# Cep78, Centrosomal protein of 78 kDa in Rattus norvegicus

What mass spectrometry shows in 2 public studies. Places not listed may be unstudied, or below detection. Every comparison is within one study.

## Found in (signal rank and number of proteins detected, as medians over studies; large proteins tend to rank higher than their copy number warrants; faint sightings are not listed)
* INS-1E cells  no. 4600 of 10000 (1 study)
* heart primordium  no. 4800 of 7200 (1 study)

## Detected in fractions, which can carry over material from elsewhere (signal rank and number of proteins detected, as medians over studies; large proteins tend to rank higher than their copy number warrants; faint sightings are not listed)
* INS-1E cells, nucleus  no. 2000 of 9300 (1 study)

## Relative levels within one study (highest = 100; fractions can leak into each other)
* fractions of INS-1E cells: nucleus 100, cytoplasm 59, whole 25, membranes 8

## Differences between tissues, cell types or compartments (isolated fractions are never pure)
* Rattus norvegicus INS-1E cells | cytoplasm vs total lysate | 1.8× higher (n=3)
* Rattus norvegicus INS-1E cells | membrane fraction vs total lysate | 3.5× lower (n=3)
* Rattus norvegicus INS-1E cells | nucleus vs total lysate | 3.8× higher (n=3)